== Ixodes ricinus V5HX67 (Secretory carrier-associated membrane protein) ==

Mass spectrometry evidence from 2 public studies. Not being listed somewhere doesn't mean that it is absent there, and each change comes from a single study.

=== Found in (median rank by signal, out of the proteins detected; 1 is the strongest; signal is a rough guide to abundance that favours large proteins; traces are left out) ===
• midgut  rank 510 of 940 (2 studies, 430 to 590)

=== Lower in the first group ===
• midgut of Ixodes ricinus nymphs | two days of feeding vs unfed | quantified only in unfed (n=3)
• midgut of adult female Ixodes ricinus ticks | 3 days of feeding vs unfed | quantified only in Unfed (n=3)
• midgut of adult female Ixodes ricinus ticks | 5 days of feeding vs unfed | quantified only in Unfed (n=3)